M0X5Z1, Uncharacterized protein, Hordeum vulgare

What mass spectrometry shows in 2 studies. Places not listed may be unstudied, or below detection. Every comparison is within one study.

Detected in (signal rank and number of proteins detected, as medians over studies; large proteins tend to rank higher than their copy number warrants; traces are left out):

* root tip — #17 of 3900 (1 study)
* root — #43 of 1900 (1 study)
* shoot — #47 of 1800 (1 study)

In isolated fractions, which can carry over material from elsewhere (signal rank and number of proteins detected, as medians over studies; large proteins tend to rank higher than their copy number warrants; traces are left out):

* root tip, chromosome-depleted fraction — #27 of 4200 (1 study)
* root tip, chromosomes — #85 of 3400 (1 study)